## Human HEK293T cells: GFP-trap capture of the integrin β1–Dok1 complex by bimolecular complementation, compared with Venus alone

Integrin β1 (ITGB1) and the adaptor Dok1 were expressed in HEK293T cells, each fused to one half of the Venus fluorescent protein. Venus re-forms, and can be captured on GFP-trap beads, only where the two proteins bind each other. Dok1 binds the phosphorylated NPxY motifs in the integrin β1 cytoplasmic tail through its phosphotyrosine-binding domain, so this approach isolates the phosphorylation-dependent complex and its partners. Control cells expressed intact Venus alone.

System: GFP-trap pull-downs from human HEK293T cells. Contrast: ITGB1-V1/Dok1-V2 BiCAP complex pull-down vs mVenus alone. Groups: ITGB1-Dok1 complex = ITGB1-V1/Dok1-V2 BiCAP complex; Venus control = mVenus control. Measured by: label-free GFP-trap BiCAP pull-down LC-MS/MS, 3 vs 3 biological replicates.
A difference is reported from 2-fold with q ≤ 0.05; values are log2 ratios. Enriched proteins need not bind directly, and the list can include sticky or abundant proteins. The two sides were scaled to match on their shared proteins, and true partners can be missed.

Of 1010 proteins compared, 2 were enriched.

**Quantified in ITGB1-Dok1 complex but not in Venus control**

| symbol | protein name | replicates detected |
| --- | --- | --- |
| ITGB1 | Integrin beta-1 | 3/3 |
| DOK1 | Docking protein 1 | 3/3 |

The proteins that passed the test for enrichment over the Venus-only control are integrin β1 and Dok1, the two transfected, tagged baits. Their enrichment confirms that the complex was captured. Partners such as cofilin, which were detected by immunoblot, did not pass this strict test, so they are not supported by this comparison alone.